GC-MS metabolite profile of wild-type mouse cerebral hemispheres

Cerebral hemispheres were dissected from 4-month-old wild-type C57BL/6 mice of both sexes, frozen on dry ice and analysed by gas chromatography–mass spectrometry on a commercial metabolomics platform. They were the controls in a study of DJ-1 (PARK7) knockout mice, a genetic model of recessive Parkinson's disease.

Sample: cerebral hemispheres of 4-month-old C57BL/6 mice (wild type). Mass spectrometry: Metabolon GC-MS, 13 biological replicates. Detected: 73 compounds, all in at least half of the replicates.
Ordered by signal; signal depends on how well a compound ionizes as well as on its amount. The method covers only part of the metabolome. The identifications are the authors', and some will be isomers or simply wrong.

Phosphate; Lactic acid; Aspartic acid; myo-Inositol; Glycine; Alanine; Ascorbic acid; Serine; Cholesterol; Urea; GABA; Glycerol; SM 18:1;O2/18:0; Malic acid; Glycerol 3-phosphate; Citric acid; Oleic acid.
Ethanolamine; Taurine; scyllo-Inositol; cis-Vaccenic acid; 2-Pyrrolidinone; Benzoic acid; Glucose; Inositol 1-phosphate; beta-Alanine; Pyrophosphate; 2-Aminoadipic acid; 2-Hydroxyglutaric acid; Adenine; Fumaric acid; Cysteine; Glycerophosphoethanolamine; Cystathionine.
Pentulose phosphate; Uracil; Glucose 6-phosphate; SM with a 16:0 acyl chain; Ornithine; Glycerol 2-phosphate; Fructose; Ribose 5-phosphate; trans-4-Hydroxyproline; Dopamine; Cysteinylglycine; Sorbitol; Sarcosine; 1,5-Anhydroglucitol; 24S-Hydroxycholesterol; 4-Acetamidobutanoic acid; Inositol phosphate.
Arabinose; 3-Phosphoglyceric acid; 5,6-Dihydrouracil; Erythronic acid (tentative); Homoserine; Erythritol; DG 16:0_16:0: detected in 11 of 13; MG 16:0; Putrescine; Ribose; Desmosterol: detected in 7 of 13; 7beta-Hydroxycholesterol; UDP-galactose; Lathosterol: detected in 12 of 13; allo-Threonine; Phosphoserine; chiro-Inositol.
Mannitol; Dehydroascorbic acid: detected in 12 of 13; 7alpha-Hydroxycholesterol; Galactitol; 2-Oxoglutaric acid.

Lactate, aspartate and myo-inositol are prominent, along with GABA and a high level of ascorbate, which is typical of brain tissue. Lactate can rise during the interval between death and freezing. Dopamine is detected, probably from the striatum that the hemispheres include.